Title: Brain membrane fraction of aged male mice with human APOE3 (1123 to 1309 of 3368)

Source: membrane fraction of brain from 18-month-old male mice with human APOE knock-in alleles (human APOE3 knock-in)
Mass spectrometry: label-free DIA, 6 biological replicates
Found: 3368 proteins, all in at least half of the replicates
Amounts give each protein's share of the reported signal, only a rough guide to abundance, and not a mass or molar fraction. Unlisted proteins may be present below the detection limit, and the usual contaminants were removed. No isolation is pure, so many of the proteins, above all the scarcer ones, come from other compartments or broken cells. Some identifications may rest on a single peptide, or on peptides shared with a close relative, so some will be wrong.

Stomatin-like protein 2, mitochondrial (Stoml2) [Q99JB2]: 120 ppm, known location: cell membrane and mitochondrion; Syntaxin-binding protein 5 (Stxbp5) [Q8K400]: 120 ppm, known location: cytoplasm and cell membrane; Kelch repeat and BTB domain-containing protein 11 (Kbtbd11) [Q8BNW9]: 120 ppm; Lipoamide acyltransferase component of branched-chain alpha-keto acid dehydrogenase complex, mitochondrial (Dbt) [P53395]: 120 ppm, known location: mitochondrion; Myeloid leukemia factor 2 (Mlf2) [Q99KX1]: 120 ppm, known location: cytoplasm and nucleus; Ras-related protein Rab-3B (Rab3b) [Q9CZT8]: 120 ppm, known location: cell membrane and Golgi; Alpha-actinin-2 (Actn2) [Q9JI91]: 120 ppm, known location: cytoplasm and myofibril; Phospholipid transfer protein C2CD2L (C2cd2l) [Q80X80]: 120 ppm, known location: endoplasmic reticulum and cell membrane; Putative adenosylhomocysteinase 3 (Ahcyl2) [Q68FL4]: 120 ppm, known location: cytoplasm and microsome; Nuclear mitotic apparatus protein 1 (Numa1) [E9Q7G0]: 120 ppm, known location: nucleus and nucleoplasm; Large ribosomal subunit protein uL6 (Rpl9) [P51410]: 120 ppm, known location: cytoplasm; Dihydropyrimidinase-related protein 5 (Dpysl5) [Q9EQF6]: 120 ppm, known location: cytoplasm; Ubiquitin-conjugating enzyme E2 variant 2 (Ube2v2) [Q9D2M8]: 120 ppm; 5'-3' exonuclease PLD3 (Pld3) [O35405]: 120 ppm, known location: endoplasmic reticulum and lysosome; Rho GTPase-activating protein 1 (Arhgap1) [Q5FWK3]: 120 ppm, known location: cytoplasm; Receptor-type tyrosine-protein phosphatase S (Ptprs) [B0V2N1]: 120 ppm, known location: cell membrane and cell projection; Phosphofurin acidic cluster sorting protein 1 (Pacs1) [Q8K212]: 120 ppm, known location: Golgi; (3R)-3-hydroxyacyl-CoA dehydrogenase (Hsd17b8) [P50171]: 120 ppm, known location: mitochondrion; Casein kinase II subunit beta (Csnk2b) [P67871]: 120 ppm, known location: nucleus; Kinectin (Ktn1) [Q61595]: 120 ppm, known location: endoplasmic reticulum; Protein SON (Son) [Q9QX47]: 120 ppm, known location: nucleus; Synapsin-3 (Syn3) [Q8JZP2]: 120 ppm, known location: cytoplasmic vesicle and secretory vesicle; Talin-1 (Tln1) [P26039]: 120 ppm, known location: cell projection and ruffle membrane; Protein-arginine deiminase type-2 (Padi2) [Q08642]: 120 ppm, known location: cytoplasm.
Liprin-alpha-3 (Ppfia3) [P60469]: 120 ppm, known location: cytoplasm and cytoplasmic vesicle; Iron-sulfur clusters transporter ABCB7, mitochondrial (Abcb7) [Q61102]: 120 ppm, known location: mitochondrion; Acidic leucine-rich nuclear phosphoprotein 32 family member A (Anp32a) [O35381]: 110 ppm, known location: nucleus and cytoplasm; Inositol polyphosphate-5-phosphatase A (Inpp5a) [Q7TNC9]: 110 ppm, known location: cell membrane and cell projection; Disintegrin and metalloproteinase domain-containing protein 10 (Adam10) [O35598]: 110 ppm, known location: cell membrane and Golgi; Growth arrest-specific protein 7 (Gas7) [Q60780]: 110 ppm, known location: cytoplasm; Proliferation-associated protein 2G4 (Pa2g4) [P50580]: 110 ppm, known location: cytoplasm and nucleus; Actin-related protein 3B (Actr3b) [Q641P0]: 110 ppm, known location: cytoplasm and cytoskeleton; Protein phosphatase 1 regulatory subunit 7 (Ppp1r7) [Q3UM45]: 110 ppm, known location: nucleus; Proline-rich transmembrane protein 3 (Prrt3) [Q6PE13]: 110 ppm, known location: membrane; Prostaglandin E synthase 2 (Ptges2) [Q8BWM0]: 110 ppm, known location: Golgi and nucleus; Novel acetylcholine receptor chaperone (Tmem35a) [Q9D328]: 110 ppm, known location: peroxisome and cytoplasmic vesicle; 3'(2'),5'-bisphosphate nucleotidase 1 (Bpnt1) [Q9Z0S1]: 110 ppm; Gamma-aminobutyric acid receptor subunit alpha-1 (Gabra1) [P62812]: 110 ppm, known location: postsynaptic cell membrane and cell membrane; Aldehyde dehydrogenase family 3 member B1 (Aldh3b1) [Q80VQ0]: 110 ppm, known location: cell membrane; Serine--tRNA ligase, cytoplasmic (Sars1) [P26638]: 110 ppm, known location: cytoplasm and nucleus; Nidogen-1 (Nid1) [P10493]: 110 ppm, known location: secreted and extracellular space; 1-acyl-sn-glycerol-3-phosphate acyltransferase alpha (Agpat1) [O35083]: 110 ppm, known location: endoplasmic reticulum; rRNA 2'-O-methyltransferase fibrillarin (Fbl) [P35550]: 110 ppm, known location: nucleus and nucleolus; OCIA domain-containing protein 2 (Ociad2) [Q9D8W7]: 110 ppm, known location: endosome and mitochondrion; ATP-binding cassette sub-family D member 3 (Abcd3) [P55096]: 110 ppm, known location: peroxisome; Branched-chain-amino-acid aminotransferase, cytosolic (Bcat1) [P24288]: 110 ppm, known location: cytoplasm; Phosphatidylserine lipase ABHD16A (Abhd16a) [Q9Z1Q2]: 110 ppm, known location: membrane; Phosphatidylethanolamine-binding protein 2 (Pbp2) [Q8VIN1]: 110 ppm, seen in 3 of 6, known location: cytoplasm.
Synaptojanin-2-binding protein (Synj2bp) [Q9D6K5]: 110 ppm, known location: mitochondrion and cytoplasm; Small nuclear ribonucleoprotein G (Snrpg) [P62309]: 110 ppm, known location: cytoplasm and cytosol; Nucleosome assembly protein 1-like 1 (Nap1l1) [P28656]: 110 ppm, known location: nucleus and cytoplasm; Fibroblast growth factor 12 (Fgf12) [P61329]: 110 ppm, known location: nucleus; NADH-ubiquinone oxidoreductase chain 2 (mt-Nd2) [P03893]: 110 ppm, known location: mitochondrion; Nuclease EXOG, mitochondrial (Exog) [Q8C163]: 110 ppm, known location: mitochondrion; Metabotropic glutamate receptor 2 (Grm2) [Q14BI2]: 110 ppm, known location: cell membrane and synapse; Laminin subunit alpha-2 (Lama2) [Q60675]: 110 ppm, known location: secreted and extracellular space; Secretory carrier-associated membrane protein 3 (Scamp3) [O35609]: 110 ppm, known location: membrane; AP-3 complex subunit beta-2 (Ap3b2) [Q9JME5]: 110 ppm, known location: cytoplasmic vesicle and clathrin-coated vesicle membrane; Puromycin-sensitive aminopeptidase (Npepps) [Q11011]: 110 ppm, known location: cytoplasm and cytosol; Ras-related protein Rab-39B (Rab39b) [Q8BHC1]: 110 ppm, known location: cell membrane and cytoplasmic vesicle membrane; Vacuolar protein sorting-associated protein 4A (Vps4a) [Q8VEJ9]: 110 ppm, known location: late endosome membrane and midbody; Mitochondrial import receptor subunit TOM22 homolog (Tomm22) [Q9CPQ3]: 110 ppm, known location: mitochondrion; Synaptotagmin-12 (Syt12) [Q920N7]: 110 ppm, known location: cytoplasmic vesicle and secretory vesicle; Pyruvate dehydrogenase E1 component subunit alpha, testis-specific form, mitochondrial (Pdha2) [P35487]: 110 ppm, known location: mitochondrion; NADH-ubiquinone oxidoreductase chain 3 (mt-Nd3) [P03899]: 110 ppm, known location: mitochondrion; Tight junction protein 2 (Tjp2) [Q9Z0U1]: 110 ppm, known location: cell junction and adherens junction; Coiled-coil-helix-coiled-coil-helix domain-containing protein 2 (Chchd2) [Q9D1L0]: 110 ppm, known location: nucleus and mitochondrion; Voltage-dependent calcium channel subunit alpha-2/delta-3 (Cacna2d3) [Q9Z1L5]: 110 ppm, known location: membrane; Kalirin (Kalrn) [A2CG49]: 110 ppm, known location: cytoplasm and cytoskeleton; Myotubularin-related protein 5 (Sbf1) [Q6ZPE2]: 110 ppm, known location: cytoplasm and perinuclear region; Tripeptidyl-peptidase 1 (Tpp1) [O89023]: 110 ppm, known location: lysosome and melanosome; Sorbin and SH3 domain-containing protein 1 (Sorbs1) [Q62417]: 110 ppm, known location: cell junction and adherens junction.
Protein FAM177A1 (Fam177a1) [Q8BR63]: 110 ppm; Aggrecan core protein (Acan) [Q61282]: 110 ppm, known location: secreted and extracellular space; Inositol monophosphatase 1 (Impa1) [O55023]: 110 ppm, known location: cytoplasm; Small ribosomal subunit protein RACK1 (Rack1) [P68040]: 110 ppm, known location: cell membrane and cytoplasm; MICOS complex subunit Mic27 (Apool) [Q78IK4]: 110 ppm, known location: mitochondrion; Prosaposin receptor GPR37 (Gpr37) [Q9QY42]: 110 ppm, known location: cell projection and dendrite; Beta-adrenergic receptor kinase 1 (Grk2) [Q99MK8]: 110 ppm, known location: cytoplasm and cell membrane; Syntaxin-binding protein 5-like (Stxbp5l) [Q5DQR4]: 110 ppm, known location: cytoplasm and cell membrane; Protein phosphatase 1H (Ppm1h) [Q3UYC0]: 110 ppm, known location: nucleus and cytoplasm; Zinc finger RNA-binding protein (Zfr) [O88532]: 110 ppm, known location: nucleus and cytoplasm; Small ribosomal subunit protein eS17 (Rps17) [P63276]: 110 ppm, known location: cytoplasm and nucleus; Transmembrane emp24 domain-containing protein 9 (Tmed9) [Q99KF1]: 110 ppm, known location: endoplasmic reticulum and Golgi; Syntaxin-binding protein 6 (Stxbp6) [Q8R3T5]: 110 ppm, known location: cytoplasm and membrane; Calcium-activated potassium channel subunit alpha-1 (Kcnma1) [Q08460]: 110 ppm, known location: cell membrane; Alanine--tRNA ligase, cytoplasmic (Aars1) [Q8BGQ7]: 110 ppm, known location: cytoplasm and nucleus; Coatomer subunit alpha (Copa) [Q8CIE6]: 110 ppm, known location: cytoplasm and Golgi; Outer mitochondrial transmembrane helix translocase (Atad1) [Q9D5T0]: 110 ppm, known location: mitochondrion and peroxisome; Mitochondrial import inner membrane translocase subunit TIM44 (Timm44) [O35857]: 110 ppm, known location: mitochondrion; Cytochrome c oxidase subunit 7C, mitochondrial (Cox7c) [P17665]: 110 ppm, known location: mitochondrion; Rho guanine nucleotide exchange factor 7 (Arhgef7) [Q9ES28]: 110 ppm, known location: cell junction and focal adhesion; Splicing factor U2AF 65 kDa subunit (U2af2) [P26369]: 110 ppm, known location: nucleus; Eukaryotic translation initiation factor 4B (Eif4b) [Q8BGD9]: 110 ppm; Pyrroline-5-carboxylate reductase 2 (Pycr2) [Q922Q4]: 110 ppm, known location: cytoplasm and mitochondrion; Isovaleryl-CoA dehydrogenase, mitochondrial (Ivd) [Q9JHI5]: 110 ppm, known location: mitochondrion.
Membrane-associated phosphatidylinositol transfer protein 2 (Pitpnm2) [Q6ZPQ6]: 110 ppm, known location: endomembrane system and cytoplasm; Protein FAM171A2 (Fam171a2) [A2A699]: 110 ppm, known location: membrane; Phosphatase and actin regulator 1 (Phactr1) [Q2M3X8]: 110 ppm, known location: cytoplasm and synapse; Cytochrome c oxidase subunit 1 (Mtco1) [P00397]: 110 ppm, known location: mitochondrion; Ornithine aminotransferase, mitochondrial (Oat) [P29758]: 100 ppm, known location: mitochondrion; Filamin-A (Flna) [Q8BTM8]: 100 ppm, known location: cytoplasm and cell cortex; Myosin-11 (Myh11) [O08638]: 100 ppm, known location: melanosome and cytoplasm; Junction plakoglobin (Jup) [Q02257]: 100 ppm, known location: cell junction and adherens junction; Heterogeneous nuclear ribonucleoprotein H2 (Hnrnph2) [P70333]: 100 ppm, known location: nucleus and nucleoplasm; Coronin-1B (Coro1b) [Q9WUM3]: 100 ppm, known location: cytoplasm and cytoskeleton; ELAV-like protein 3 (Elavl3) [Q60900]: 100 ppm; OCIA domain-containing protein 1 (Ociad1) [Q9CRD0]: 100 ppm, known location: endosome; Glypican-1 (Gpc1) [Q9QZF2]: 100 ppm, known location: cell membrane and endosome; Twinfilin-1 (Twf1) [Q91YR1]: 100 ppm, known location: cytoplasm and cytoskeleton; Cytochrome b5 (Cyb5a) [P56395]: 100 ppm, known location: endoplasmic reticulum and microsome membrane; cAMP-dependent protein kinase type I-beta regulatory subunit (Prkar1b) [P12849]: 100 ppm, known location: cell membrane; Inorganic pyrophosphatase 2, mitochondrial (Ppa2) [Q91VM9]: 100 ppm, known location: mitochondrion; G-protein coupled receptor family C group 5 member B (Gprc5b) [Q923Z0]: 100 ppm, known location: cell membrane and cytoplasmic vesicle membrane; TOM1-like protein 2 (Tom1l2) [Q5SRX1]: 100 ppm; A-kinase anchor protein 5 (Akap5) [D3YVF0]: 100 ppm, known location: postsynaptic recycling endosome membrane and cell projection; NADP-dependent malic enzyme, mitochondrial (Me3) [Q8BMF3]: 100 ppm, known location: mitochondrion; Nuclear distribution protein nudE-like 1 (Ndel1) [Q9ERR1]: 100 ppm, known location: cytoplasm and cytoskeleton; Microtubule cross-linking factor 3 (Mtcl3) [Q6NZL0]: 100 ppm, known location: membrane; Cysteine-rich protein 2 (Crip2) [Q9DCT8]: 100 ppm.
Serine/arginine-rich splicing factor 2 (Srsf2) [Q62093]: 100 ppm, known location: nucleus and nucleoplasm; Mitochondrial nicotinamide adenine dinucleotide transporter SLC25A51 (Slc25a51) [Q5HZI9]: 100 ppm, known location: mitochondrion; Mitochondrial fission regulator 1-like (Mtfr1l) [Q9CWE0]: 100 ppm, known location: mitochondrion; Prenylcysteine oxidase 1-like (Pcyox1l) [Q8C7K6]: 100 ppm, known location: secreted; Transmembrane protein 14C (Tmem14c) [Q9CQN6]: 100 ppm, known location: mitochondrion; Gamma-aminobutyric acid receptor subunit beta-1 (Gabrb1) [P50571]: 100 ppm, known location: postsynaptic cell membrane and cell membrane; Trafficking protein particle complex subunit 3 (Trappc3) [O55013]: 100 ppm, known location: Golgi and endoplasmic reticulum; ATP-dependent RNA helicase DDX1 (Ddx1) [Q91VR5]: 100 ppm, known location: nucleus and cytoplasm; Tubulointerstitial nephritis antigen-like (Tinagl1) [Q99JR5]: 100 ppm, known location: secreted; Small ribosomal subunit protein uS12 (Rps23) [P62267]: 100 ppm, known location: cytoplasm and cytosol; Alpha-ketoglutarate dehydrogenase component 4 (Kgd4) [Q9CQX8]: 100 ppm, known location: mitochondrion; Histone-binding protein RBBP4 (Rbbp4) [Q60972]: 100 ppm, known location: nucleus and chromosome; Protein unc-13 homolog A (Unc13a) [Q4KUS2]: 100 ppm, known location: cytoplasm and cell membrane; Integrin beta-1 (Itgb1) [P09055]: 100 ppm, known location: cell membrane and cell projection; Proline-rich transmembrane protein 1 (Prrt1) [O35449]: 100 ppm, known location: cell membrane and synapse; Medium-chain specific acyl-CoA dehydrogenase, mitochondrial (Acadm) [P45952]: 100 ppm, known location: mitochondrion; Chronophin (Pdxp) [P60487]: 100 ppm, known location: cytoplasm and cytosol; FERM, ARHGEF and pleckstrin domain-containing protein 1 (Farp1) [F8VPU2]: 100 ppm, known location: cell membrane and synapse; Latexin (Lxn) [P70202]: 100 ppm, known location: cytoplasm; Tumor protein p63-regulated gene 1-like protein (Tprg1l) [Q9DBS2]: 100 ppm, known location: cytoplasmic vesicle and secretory vesicle; Membrane protein MLC1 (Mlc1) [Q8VHK5]: 100 ppm, known location: membrane and cell membrane; Pre-mRNA-processing factor 19 (Prpf19) [Q99KP6]: 100 ppm, known location: nucleus and nucleoplasm; Tripartite motif-containing protein 2 (Trim2) [Q9ESN6]: 100 ppm, known location: cytoplasm; Scaffold attachment factor B1 (Safb) [D3YXK2]: 100 ppm, known location: nucleus.
LIM zinc-binding domain-containing Nebulette (Nebl) [Q9DC07]: 100 ppm, known location: cytoplasm; Sphingosine 1-phosphate receptor 1 (S1pr1) [O08530]: 100 ppm, known location: cell membrane and endosome; Armadillo repeat-containing protein 10 (Armc10) [Q9D0L7]: 100 ppm, known location: endoplasmic reticulum and mitochondrion; Programmed cell death protein 6 (Pdcd6) [P12815]: 100 ppm, known location: endoplasmic reticulum and cytoplasmic vesicle; Polyadenylate-binding protein 2 (Pabpn1) [Q8CCS6]: 100 ppm, known location: cytoplasm and nucleus; Nidogen-2 (Nid2) [O88322]: 99 ppm, known location: secreted and extracellular space; Cyclin-dependent kinase 1 (Cdk1) [P11440]: 99 ppm, seen in 3 of 6, known location: nucleus and cytoplasm; Protein tyrosine phosphatase type IVA 1 (Ptp4a1) [Q63739]: 99 ppm, known location: cell membrane and early endosome; Sterol carrier protein 2 (Scp2) [P32020]: 99 ppm, known location: cytoplasm and peroxisome; Adenosine 5'-monophosphoramidase HINT2 (Hint2) [Q9D0S9]: 99 ppm, known location: mitochondrion; NADH dehydrogenase [ubiquinone] 1 alpha subcomplex subunit 3 (Ndufa3) [Q9CQ91]: 99 ppm, known location: mitochondrion; Delta-1-pyrroline-5-carboxylate synthase (Aldh18a1) [Q9Z110]: 99 ppm, known location: mitochondrion; Stromal interaction molecule 1 (Stim1) [P70302]: 99 ppm, known location: cell membrane and endoplasmic reticulum; Seizure 6-like protein 2 (Sez6l2) [Q4V9Z5]: 99 ppm, known location: cell membrane and endoplasmic reticulum; Obg-like ATPase 1 (Ola1) [Q9CZ30]: 98 ppm, known location: cytoplasm and nucleus; Hydroxyacylglutathione hydrolase, mitochondrial (Hagh) [Q99KB8]: 98 ppm, known location: mitochondrion and cytoplasm; Ubiquinone biosynthesis monooxygenase COQ6, mitochondrial (Coq6) [Q8R1S0]: 98 ppm, known location: mitochondrion and Golgi; Inorganic pyrophosphatase (Ppa1) [Q9D819]: 98 ppm, known location: cytoplasm; Ciliary neurotrophic factor receptor subunit alpha (Cntfr) [O88507]: 98 ppm, known location: cell membrane; [Pyruvate dehydrogenase (acetyl-transferring)] kinase isozyme 2, mitochondrial (Pdk2) [Q9JK42]: 98 ppm, known location: mitochondrion; NAD(P)H-hydrate epimerase (Naxe) [Q8K4Z3]: 98 ppm, known location: mitochondrion and secreted; Disks large-associated protein 4 (Dlgap4) [B1AZP2]: 98 ppm, known location: membrane; Succinate dehydrogenase cytochrome b560 subunit, mitochondrial (Sdhc) [Q9CZB0]: 97 ppm, known location: mitochondrion; Serine/threonine-protein phosphatase 2A 56 kDa regulatory subunit epsilon isoform (Ppp2r5e) [Q61151]: 97 ppm, known location: cytoplasm.
BTB/POZ domain-containing protein KCTD16 (Kctd16) [Q5DTY9]: 97 ppm, known location: presynaptic cell membrane and postsynaptic cell membrane; DnaJ homolog subfamily A member 1 (Dnaja1) [P63037]: 97 ppm, known location: membrane and cytoplasm; Phosphatidylinositol transfer protein alpha isoform (Pitpna) [P53810]: 97 ppm, known location: cytoplasm and nucleus; Protein NDRG4 (Ndrg4) [Q8BTG7]: 97 ppm, known location: cytoplasm and cytosol; Carnitine O-acetyltransferase (Crat) [P47934]: 97 ppm, known location: endoplasmic reticulum and peroxisome; Dihydroorotate dehydrogenase (quinone), mitochondrial (Dhodh) [O35435]: 97 ppm, known location: mitochondrion; Receptor-type tyrosine-protein phosphatase delta (Ptprd) [Q64487]: 97 ppm, known location: membrane; Glyoxalase domain-containing protein 4 (Glod4) [Q9CPV4]: 96 ppm, known location: mitochondrion; Glutamate carboxypeptidase 2 (Folh1) [O35409]: 96 ppm, known location: cell membrane; Tropomodulin-1 (Tmod1) [P49813]: 96 ppm, known location: cytoplasm and cytoskeleton; Enoyl-CoA delta isomerase 1, mitochondrial (Eci1) [P42125]: 96 ppm, known location: mitochondrion; Catalase (Cat) [P24270]: 96 ppm, known location: peroxisome; ELAV-like protein 4 (Elavl4) [Q61701]: 96 ppm, known location: cytoplasm and perikaryon; Carnitine O-palmitoyltransferase 1, liver isoform (Cpt1a) [P97742]: 96 ppm, known location: mitochondrion; Complement C1q subcomponent subunit C (C1qc) [Q02105]: 96 ppm, known location: secreted and cell surface; Disks large-associated protein 3 (Dlgap3) [Q6PFD5]: 96 ppm, known location: cell membrane and postsynaptic density; Mitochondrial import inner membrane translocase subunit Tim13 (Timm13) [P62075]: 96 ppm, known location: mitochondrion; Gelsolin (Gsn) [P13020]: 96 ppm, known location: cytoplasm and cytoskeleton; Mitochondrial outer membrane protein SLC25A46 (Slc25a46) [Q9CQS4]: 96 ppm, known location: mitochondrion.